# Proteins alkylated by the clickable ozonide probe OZ747 in Plasmodium falciparum-infected human red blood cells

Parasite-infected human red blood cells were treated for one hour with OZ747, an alkyne-tagged synthetic ozonide antimalarial, or with DMSO vehicle. Iron-mediated cleavage of the ozonide's peroxide bond is thought to generate radicals that covalently modify parasite proteins. The alkyne handle let the modified proteins be captured on azide agarose by click chemistry before on-bead digestion. Proteins enriched relative to the vehicle pull-down are candidate targets of alkylation.

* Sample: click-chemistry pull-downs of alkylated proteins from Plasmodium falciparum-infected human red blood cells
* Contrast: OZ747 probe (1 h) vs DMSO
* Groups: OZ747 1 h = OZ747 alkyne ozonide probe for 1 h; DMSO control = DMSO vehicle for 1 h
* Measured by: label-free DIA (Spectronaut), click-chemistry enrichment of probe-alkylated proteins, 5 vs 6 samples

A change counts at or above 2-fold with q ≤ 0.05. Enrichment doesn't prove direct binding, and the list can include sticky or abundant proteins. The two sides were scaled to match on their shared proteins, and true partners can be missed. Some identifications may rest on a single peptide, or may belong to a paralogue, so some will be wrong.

Of 928 proteins compared, 2 were enriched.

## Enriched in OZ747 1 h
* conserved Plasmodium protein, unknown function (PF3D7_1134300) — 1100x, 5/5 agree
* Actin-2 (ACT2) — 31x, 5/5 agree

Only two proteins pass as enriched: an uncharacterised Plasmodium protein (PF3D7_1134300) and actin-2. Both are strongly captured, and the many other proteins that are only weakly labelled by this probe may fall below the significance cut-off.